Transcription elongation factor SPT5 (SUPT5H) in Homo sapiens [O00267] (entries 1 to 286 of 858)

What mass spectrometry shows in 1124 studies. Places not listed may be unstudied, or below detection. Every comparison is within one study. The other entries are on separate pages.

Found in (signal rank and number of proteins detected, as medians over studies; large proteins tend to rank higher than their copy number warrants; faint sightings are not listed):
* K029A cells: #140 of 6600 (1 study)
* SU.86.86 cells: #250 of 7900 (1 study)
* cervical squamous cell carcinoma cells: #270 of 6300 (1 study)
* fibroblasts (Homo sapiens with Human betaherpesvirus 5): #300 of 6900 (1 study)
* OCI-Ly1 cells: #330 of 7900 (1 study)
* NIH:OVCAR-3 cells: #280 of 4900 (1 study)
* TEX cells: #360 of 6800 (1 study)
* NCI-H929 cells: #430 of 8500 (1 study)
* HFFF2 cells (Homo sapiens with Human betaherpesvirus 5): #390 of 6800 (1 study)
* giant cell tumor of bone cells: #430 of 7000 (1 study)
* SNU-C5 cells (Homo sapiens with Escherichia coli): #500 of 9100 (1 study)
* cancer cell lines: #440 of 6900 (2 studies, 410 to 460)
* NCI-H1568 cells: #440 of 7200 (1 study)
* middle temporal gyrus: #310 of 3200 (1 study)
* JJN-3 cells: #520 of 8400 (1 study)
* HFFF-TERT fibroblasts (Homo sapiens with Human betaherpesvirus 5): #470 of 7000 (2 studies, 440 to 510)
* Hep3B2.1-7 cells: #470 of 6600 (1 study)
* SNU-C5 cells: #520 of 8000 (1 study)
* sensorimotor cortex: #350 of 3200 (1 study)
* osteosarcoma cells: #530 of 7100 (1 study)
* NALM-6 cells: #570 of 8100 (1 study)
* TIG-3 cells: #530 of 6700 (1 study)
* ovarian clear cell carcinoma cells: #520 of 6100 (1 study)
* MDA-MB-231-LM2 cells: #500 of 5600 (1 study)
* RC-K8 cells: #600 of 7800 (1 study)
* MEL202 R625G-DEG cells: #610 of 7900 (1 study)
* OVCAR-3 cells: #590 of 7300 (3 studies, 180 to 1000)
* fibroblasts (Homo sapiens with human cytomegalovirus): #570 of 6600 (1 study)
* embryoid bodies: #600 of 7200 (1 study)
* fibroblasts (Homo sapiens with Murine respirovirus): #600 of 7300 (1 study)
* U1 cells (Homo sapiens with Human immunodeficiency virus 1): #570 of 6400 (1 study)
* Flp-In T-REx 293 cells: #650 of 8300 (1 study)
* Panc-1 cells: #540 of 5600 (8 studies, middle half 390 to 760)
* iPSC-derived neuronal cells: #650 of 7600 (1 study)
* KBM-7 cells: #640 of 7500 (1 study)
* A549 cells (Homo sapiens with Simian adenovirus Y25 with Severe acute respiratory syndrome coronavirus 2): #600 of 6400 (1 study)
* 1321N1 cells: #780 of 11000 (1 study)
* iPSC-derived neural cells: #680 of 8300 (1 study)
* 1BR3-hTERT cells: #660 of 7400 (1 study)
* Huh7 cells (Homo sapiens with SARS coronavirus): #620 of 6500 (1 study)
* urothelial tumoroids: #480 of 3800 (1 study)
* naive pluripotent stem cells: #520 of 4300 (1 study)
* cultured breast cell line: #670 of 6900 (1 study)
* UT-7 cells: #620 of 5900 (1 study)
* transplanted colon organoids: #560 of 4700 (1 study)
* SCC13 cells: #560 of 4400 (1 study)
* A549 cells (Homo sapiens with Human adenovirus C serotype 5): #640 of 5600 (1 study)
* MD55A3 cells: #760 of 7700 (1 study)
* MDA-MB-468 cells: #650 of 5600 (5 studies, 400 to 1900)
* HFFF-TERT fibroblasts (Homo sapiens with human cytomegalovirus): #660 of 5800 (1 study)
* A673 cells: #670 of 5900 (2 studies, 570 to 770)
* LS180 cells: #910 of 11000 (1 study)
* SNU-423 cells: #720 of 6600 (1 study)
* A549-hACE2 cells: #740 of 6700 (1 study)
* A549-hACE2 cells (Homo sapiens with Severe acute respiratory syndrome coronavirus 2): #740 of 6700 (1 study)
* embryonic stem cells: #760 of 7100 (6 studies, 470 to 2400)
* LM2 cells: #790 of 7400 (1 study)
* KYSE-270 cells: #850 of 8300 (1 study)
* colon goblet cells: #770 of 6800 (1 study)
* 451Lu cells: #590 of 4000 (1 study)
* acute myeloid leukemia cells: #620 of 4300 (1 study)
* stem cell-derived cerebral organoids: #710 of 5600 (1 study)
* Huh7 cells (Homo sapiens with MERS coronavirus): #810 of 6900 (1 study)
* VM-Cub-1 cells: #490 of 2400 (1 study)
* CD4+CCR6+ T cells: #710 of 5000 (1 study)
* HCCLM3 cells: #780 of 5800 (1 study)
* urothelial cells (Homo sapiens with BK polyomavirus): #890 of 7500 (1 study)
* THP-1 macrophages (Homo sapiens with Vaccinia virus): #870 of 7200 (1 study)
* cultured cancer cells: #930 of 8300 (1 study)
* GP2d cells: #810 of 6200 (1 study)
* A549 cells (Homo sapiens with Influenza A virus): #870 of 7100 (4 studies, 280 to 1500)
* COR-L24 cells: #970 of 8500 (1 study)
* KMS-34 cells: #720 of 4700 (1 study)
* SW1990 cells: #880 of 7000 (1 study)
* iPSC-derived retinal pigment epithelium: #920 of 7600 (1 study)
* urothelial cells: #920 of 7500 (1 study)
* MAST109 cells: #1000 of 8700 (1 study)
* HEK293 Flp-In cells: #980 of 8400 (1 study)
* Mast97 cells: #1000 of 8700 (1 study)
* BT-20 cells: #980 of 8100 (1 study)
* OVSAHO cells: #770 of 5000 (1 study)
* peripheral blood mononuclear cells: #860 of 6100 (4 studies, 650 to 3300)
* SET-2 cells: #850 of 5900 (1 study)
* renal proximal tubular epithelial cells: #960 of 7500 (1 study)
* renal proximal tubular epithelial cells (Homo sapiens with BK polyomavirus): #970 of 7500 (1 study)
* SK-MEL-28 cells: #930 of 7000 (2 studies, 720 to 1200)
* SW480 and SW620 cells: #680 of 3700 (1 study)
* pancreatic cancer cells: #890 of 6300 (3 studies, 830 to 1500)
* MRC-5 cells (Homo sapiens with Simian adenovirus Y25 with Severe acute respiratory syndrome coronavirus 2): #860 of 5900 (1 study)
* TT cells: #1000 of 8100 (1 study)
* RERF-LC-KJ cells: #650 of 3300 (1 study)
* MOLT-4 cells: #860 of 5600 (2 studies, 630 to 1100)
* Ewing sarcoma xenograft tumors (Homo sapiens with Mus musculus): #860 of 5600 (1 study)
* 293T cells (Homo sapiens with Severe acute respiratory syndrome coronavirus 2): #1000 of 7600 (1 study)
* KCNR cells: #1100 of 8700 (1 study)
* T-REx-293 cells: #980 of 7100 (2 studies, 390 to 1600)
* KARPAS-45 cells: #670 of 3400 (1 study)
* RS4;11 cells: #890 of 5800 (1 study)
* colon organoids: #870 of 5400 (2 studies, 620 to 1100)
* N/TERT-1 keratinocytes: #980 of 6900 (1 study)
* A549 cells (Homo sapiens with Influenza B virus): #860 of 5300 (1 study)
* D283 Med cells: #1200 of 9600 (1 study)
* mammary epithelial and breast cancer cell lines: #790 of 4300 (1 study)
* Flp-In 293 cells: #1100 of 7700 (1 study)
* KG-1 cells: #950 of 6000 (1 study)
* NT2-D1 cells: #850 of 4800 (1 study)
* KG-1a cells: #950 of 6000 (1 study)
* A549 cells: #980 of 6300 (28 studies, middle half 770 to 1800)
* EOL-1 cells: #950 of 5900 (1 study)
* Caco-2 cells (Homo sapiens with Severe acute respiratory syndrome coronavirus 2): #890 of 5100 (4 studies, 500 to 1100)
* cultured adipocytes: #970 of 6000 (1 study)
* Kasumi-1 cells: #900 of 5000 (2 studies, 770 to 1000)
* GSC456 glioblastoma stem cells: #1100 of 7000 (1 study)
* BT-549 cells: #980 of 5900 (4 studies, 600 to 1700)
* CHME3 cells: #780 of 3800 (1 study)
* 293T cells: #940 of 5400 (2 studies, 850 to 1000)
* trophectoderm-like cells: #1200 of 8600 (1 study)
* UM-UC-3 cells: #830 of 4100 (2 studies, 750 to 900)
* kidney tubular epithelial cells: #1200 of 9200 (1 study)
* HEL92.1.7 cells: #990 of 5800 (1 study)
* ML-2 cells: #990 of 5800 (1 study)
* OCI-AML5 cells: #1000 of 5900 (1 study)
* lymphoblastoid cells: #780 of 3600 (2 studies, 360 to 1200)
* osteoblasts: #1100 of 7100 (1 study)
* P12-ICHIKAWA cells: #760 of 3300 (1 study)
* Hs 578T cells: #980 of 5600 (2 studies, 360 to 1600)
* medulloblastoma: #1200 of 7700 (2 studies, 1100 to 1200)
* memory T cells: #980 of 5500 (1 study)
* C-28/I2 cells: #820 of 3800 (1 study)
* LM3 cells: #960 of 5300 (1 study)
* U937 cells: #1000 of 5800 (5 studies, 640 to 2100)
* gastric cancer cell lines: #1100 of 7500 (1 study)
* LNCaP AI cells: #1100 of 6700 (1 study)
* H9 embryonic stem cells: #900 of 4600 (1 study)
* HPB-ALL cells: #760 of 3200 (1 study)
* peripheral blood leukemia cells: #1000 of 5600 (3 studies, 910 to 1100)
* H1688 cells: #620 of 2200 (1 study)
* Caco-2 cells: #970 of 5200 (5 studies, 490 to 1400)
* ALL-SIL cells: #780 of 3300 (1 study)
* HBLAK cells: #660 of 2400 (1 study)
* MCF7 and T47D cells: #1200 of 7400 (1 study)
* PL-21 cells: #1000 of 5700 (1 study)
* A549-ACE2 cells: #1000 of 5700 (3 studies, 300 to 1800)
* NCM460 cells: #500 of 1300 (1 study)
* PEER cells: #790 of 3400 (1 study)
* RPMI-8226 cells: #1100 of 6200 (2 studies, 700 to 1400)
* cardiac organoids: #990 of 5200 (2 studies, 71 to 1900)
* BLM cells: #1200 of 7700 (1 study)
* A549-ACE2 cells (Homo sapiens with Severe acute respiratory syndrome coronavirus 2): #1000 of 5700 (3 studies, 340 to 1800)
* HEK293 cells: #1100 of 5700 (50 studies, middle half 640 to 1500)
* pheochromocytoma cells: #840 of 3600 (1 study)
* CHP-212 cells: #610 of 1900 (1 study)
* H1792 cells: #750 of 2900 (1 study)
* naive T cells: #1000 of 5400 (1 study)
* medulloblastoma tumor: #1300 of 8300 (1 study)
* AMO-1 cells: #880 of 3900 (2 studies, 740 to 1000)
* induced pluripotent stem cells: #1200 of 7200 (19 studies, middle half 900 to 1500)
* hESC-derived organoids: #1200 of 7200 (1 study)
* urothelial tumor cells: #860 of 3700 (1 study)
* KM12 cells: #1000 of 5500 (2 studies, 1000 to 1100)
* WaGa cells (Homo sapiens with Merkel cell polyomavirus): #910 of 4200 (1 study)
* iPSC-derived cardioids: #960 of 4600 (1 study)
* MUTZ-3 cells: #920 of 4200 (1 study)
* SK-MEL-147 cells: #1300 of 8000 (1 study)
* astrocytes (Homo sapiens with Human immunodeficiency virus 1 with Severe acute respiratory syndrome coronavirus 2): #1100 of 5600 (1 study)
* CD34+ hematopoietic stem/progenitor cells: #1200 of 7000 (1 study)
* lentoid bodies: #1300 of 8700 (1 study)
* T24 cells: #1100 of 5700 (3 studies, 790 to 2400)
* SeAx cells: #850 of 3500 (1 study)
* LOUCY cells: #870 of 3600 (1 study)
* SW480 cells: #1200 of 6700 (8 studies, middle half 960 to 1700)
* HL-60 cells: #980 of 4600 (6 studies, 330 to 1200)
* CCRF-CEM cells: #870 of 3600 (1 study)
* hepatic progenitor cells: #850 of 3400 (1 study)
* peripheral blood AML blasts: #1100 of 5500 (1 study)
* Calu-3 cells (Homo sapiens with Severe acute respiratory syndrome coronavirus 2): #1300 of 7400 (4 studies, 470 to 2200)
* mesangial cells: #1200 of 6800 (1 study)
* 92-1 cells: #800 of 2900 (1 study)
* PLB-985 cells: #1100 of 5900 (1 study)
* hematopoietic stem cells: #880 of 3500 (1 study)
* HEK293T cells (Homo sapiens with Severe acute respiratory syndrome coronavirus 2): #1100 of 5200 (1 study)
* SD-1 cells: #1100 of 5700 (1 study)
* Huh7 cells (Homo sapiens with Severe acute respiratory syndrome coronavirus 2): #1100 of 5900 (2 studies, 1000 to 1300)
* HAP1 cells: #1300 of 7000 (12 studies, middle half 680 to 1800)
* NB1 cells: #1400 of 8300 (2 studies, 670 to 2100)
* Expi293F cells: #880 of 3400 (1 study)
* A1847 cells: #1000 of 4400 (1 study)
* Panc 10.05 cells: #1100 of 5500 (1 study)
* JeKo-1 cells: #1100 of 5500 (1 study)
* Ramos cells: #1000 of 4500 (5 studies, 820 to 1200)
* BT-474 cells: #1200 of 5800 (4 studies, 480 to 2000)
* Mono-Mac-6 cells: #1200 of 6000 (1 study)
* CD4+ T cells: #1300 of 7700 (3 studies, 1000 to 2100)
* HUVEC-CS cells: #1200 of 5900 (1 study)
* DAOY cells: #1200 of 5900 (2 studies, 560 to 1800)
* WM239A cells: #1300 of 7200 (1 study)
* luminal progenitor cells: #1200 of 5800 (1 study)
* MOLM-13 cells: #1100 of 4800 (4 studies, 870 to 2200)
* THP-1 cells (Homo sapiens with Semliki Forest virus): #1100 of 4900 (1 study)
* OCI-AML2 cells: #1200 of 6100 (1 study)
* astrocytes (Homo sapiens with Severe acute respiratory syndrome coronavirus 2): #1200 of 5600 (1 study)
* SKM-1 cells: #1200 of 6000 (1 study)
* A549 cells (Homo sapiens with Severe acute respiratory syndrome coronavirus 2): #990 of 4100 (4 studies, 730 to 2000)
* HFFF2 cells: #1300 of 6700 (1 study)
* OV81.2 cells: #1300 of 7200 (1 study)
* SK-N-BE(2) cells (Homo sapiens with Human alphaherpesvirus 3): #1200 of 5600 (1 study)
* MV4-11 cells: #1300 of 6700 (5 studies, 990 to 2000)
* pancreatic neuroendocrine neoplasm: #1300 of 7000 (1 study)
* KM12C cells: #1300 of 6800 (1 study)
* RKO cells: #1100 of 5200 (9 studies, middle half 940 to 1200)
* blastocyst: #1200 of 5800 (1 study)
* VCaP cells: #1200 of 6300 (2 studies, 1200 to 1300)
* 143B cells: #1100 of 4500 (1 study)
* Calu-3 cells: #1300 of 7400 (2 studies, 510 to 2200)
* SIG-M5 cells: #1200 of 5800 (1 study)
* HCT116 cells: #1100 of 5300 (33 studies, middle half 920 to 1300)
* SF188 cells: #830 of 2800 (1 study)
* Ewing sarcoma cells: #1300 of 7300 (1 study)
* LS1034 cells: #1400 of 7900 (1 study)
* low-grade serous ovarian cancer cells: #920 of 3400 (1 study)
* HEK293T cells: #1200 of 5300 (45 studies, middle half 810 to 1400)
* iPSC-derived cardiac cells: #1300 of 6800 (1 study)
* MOLT-16 cells: #920 of 3400 (1 study)
* MDA-MB-435 cells: #720 of 2000 (1 study)
* MRC-5 cells: #1100 of 4700 (2 studies, 920 to 1300)
* MM6 cells: #1200 of 5900 (1 study)
* SW1463 cells: #1500 of 8600 (1 study)
* JHOC-5 cells: #1300 of 6900 (2 studies, 1300 to 1400)
* SEM cells: #1400 of 8100 (1 study)
* Huh7 cells: #1400 of 7200 (11 studies, middle half 1000 to 1700)
* HSB-2 cells: #940 of 3300 (1 study)
* lung adenocarcinoma cells: #1400 of 7100 (2 studies, 400 to 2300)
* OMM2.3 cells: #940 of 3300 (1 study)
* K562 cells: #1300 of 5900 (23 studies, middle half 980 to 1500)
* WM-266-4 cells: #810 of 2500 (1 study)
* imBMEP-A cells: #970 of 3500 (1 study)
* HLE-B3 cells: #1100 of 4600 (1 study)
* Jurkat cells: #1300 of 5900 (18 studies, middle half 930 to 1700)
* HFFF-TERT fibroblasts (Homo sapiens with Vaccinia virus): #1400 of 6900 (2 studies, 940 to 1800)
* HFFF-TERT fibroblasts: #1400 of 6900 (2 studies, 960 to 1800)
* HaCaT cells (Homo sapiens with Human alphaherpesvirus 1): #1300 of 5800 (1 study)
* KM12SM cells: #1400 of 6700 (1 study)
* A-498 cells: #1200 of 5300 (2 studies)
* A375R cells: #1300 of 5600 (1 study)
* Merkel cell carcinoma xenograft tumor (Homo sapiens with Mus musculus): #1700 of 11000 (1 study)
* U251 cells: #1200 of 5400 (3 studies, 1100 to 1800)
* regulatory T cells: #940 of 3100 (1 study)
* SKOV3-IP1 cells: #1300 of 6300 (1 study)
* liver sinusoidal endothelial cells: #1400 of 6800 (1 study)
* THP-1 macrophages: #1200 of 4800 (9 studies, middle half 1100 to 1600)
* conventional CD4+ T cells: #930 of 3000 (1 study)
* THP-1 cells: #1200 of 4600 (18 studies, middle half 810 to 1400)
* ME-1 cells: #1300 of 5800 (1 study)
* Caki-1 cells: #990 of 3400 (1 study)
* NCI-H1650 cells: #990 of 3300 (1 study)
* KM12L4a cells: #1300 of 5600 (1 study)
* mesenchymal stem cells: #1400 of 6900 (2 studies, 1000 to 1800)
* neural progenitor cells: #1500 of 7300 (3 studies, 1400 to 1600)
* RD cells (Homo sapiens with Enterovirus A71): #880 of 2600 (1 study)
* iPSC-derived microglia: #1400 of 6700 (2 studies, 730 to 2100)
* BxPC-3 cells: #1000 of 3300 (3 studies, 1000 to 1500)
* spleen: #990 of 3200 (1 study)
* SK-MEL-239 cells: #1200 of 4700 (1 study)
* MDA-MB-231 cells: #1200 of 4600 (36 studies, middle half 940 to 1600)
* NLF cells: #1000 of 3600 (1 study)
* PNT1A cells: #1300 of 5300 (1 study)
* CD3+ T cells: #980 of 3100 (1 study)
* SK-BR-3 cells: #1300 of 5600 (3 studies, 540 to 1800)
* BJ-5ta cells: #1400 of 6400 (1 study)
* NCI-H660 cells: #1700 of 9500 (1 study)
* HFF-1 cells (Homo sapiens with Human betaherpesvirus 5): #1300 of 5100 (1 study)
* SW620 cells: #1400 of 6500 (5 studies, 960 to 1600)
* MM.1S cells: #1300 of 5600 (8 studies, middle half 930 to 1500)
* ChiPS4 cells: #1100 of 3900 (1 study)
* trophectoderm stem cells: #980 of 3000 (1 study)
* U2OS cells: #1300 of 5000 (19 studies, middle half 830 to 2000)
* T2 cells: #1300 of 4700 (1 study)
* MFM223 and MDA-MB-231 cells: #1500 of 6900 (1 study)
* SW1710 cells: #930 of 2500 (1 study)
* foreskin fibroblasts: #1600 of 7200 (1 study)
* B-ALL cells: #790 of 1800 (1 study)
* fibroblasts: #1500 of 6800 (5 studies, 610 to 3000)
* 1411H cells: #840 of 2100 (1 study)
* KURAMOCHI cells: #1300 of 5100 (1 study)
* LP-1 cells: #1700 of 8100 (1 study)
* SH-SY5Y cells: #1600 of 7300 (14 studies, middle half 1100 to 1900)